Bos taurus DNASE1L3, Deoxyribonuclease [F1MGQ1]

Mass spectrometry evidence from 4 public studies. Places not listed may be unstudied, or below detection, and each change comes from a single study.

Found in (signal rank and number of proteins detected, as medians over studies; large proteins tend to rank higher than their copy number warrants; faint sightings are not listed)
* sperm: #310 of 1700 (3 studies, 59 to 1600)
* rumen epithelium: #1600 of 3000 (1 study)

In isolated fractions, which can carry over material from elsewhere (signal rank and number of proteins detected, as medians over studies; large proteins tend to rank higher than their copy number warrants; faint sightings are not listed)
* seminal plasma, extracellular vesicles: #34 of 1800 (1 study)